**Sus scrofa EMILIN3 (elastin microfibril interfacer 3) [ENSSSCP00000007835]**

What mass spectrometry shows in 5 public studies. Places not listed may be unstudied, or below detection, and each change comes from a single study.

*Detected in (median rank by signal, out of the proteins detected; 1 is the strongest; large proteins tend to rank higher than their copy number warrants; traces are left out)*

* vocal fold | #560 of 1600 (1 study)
* longissimus dorsi muscle | #2200 of 5100 (1 study)
* granulosa cells | #2000 of 3100 (1 study)
* right ventricle | #2700 of 5000 (1 study)
* left atrium | #3300 of 5200 (1 study)
* right atrium | #3600 of 5200 (1 study)

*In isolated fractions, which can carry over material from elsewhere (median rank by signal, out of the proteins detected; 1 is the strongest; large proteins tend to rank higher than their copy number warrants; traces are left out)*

* heart, extracellular matrix | #120 of 530 (1 study)